== BG:DS00941.11 – GH07914p, Drosophila melanogaster ==

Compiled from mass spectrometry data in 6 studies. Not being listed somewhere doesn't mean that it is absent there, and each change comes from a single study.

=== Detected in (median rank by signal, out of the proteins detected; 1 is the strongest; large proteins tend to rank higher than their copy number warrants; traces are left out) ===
- larva [rank 590 of 5100 (2 studies, 490 to 680)]
- prepupa [rank 730 of 6900 (1 study)]
- flight muscle [rank 1300 of 2200 (1 study)]
- head [rank 1700 of 3800 (1 study)]

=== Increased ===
- salm knockdown vs wild type [indirect flight muscles of adult Drosophila melanogaster]: 1.8x (n=2)

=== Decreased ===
- POLγ exonuclease-deficient mtDNA mutator vs tamas wild-type control [fat body of third instar Drosophila melanogaster larvae]: 3.7x (n=4)
- POLγ exonuclease-deficient mtDNA mutator vs tamas wild-type control [whole third instar Drosophila melanogaster larvae]: 1.7x (n=4)

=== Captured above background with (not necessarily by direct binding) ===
- Golgi Mgat2-TurboID vs lacZ control without TurboID [biotinylated proteins pulled down from larval hemolymph of Drosophila melanogaster expressing a biotin ligase in the fat body]: 420x (n=3)
- Golgi Mgat2-TurboID vs cytosolic V5-TurboID [biotinylated proteins pulled down from larval hemolymph of Drosophila melanogaster expressing a biotin ligase in the fat body]: 1100x (n=3)

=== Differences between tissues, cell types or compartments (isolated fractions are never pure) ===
- jump muscle vs flight muscle [Drosophila melanogaster]: 1.5x higher (n=2)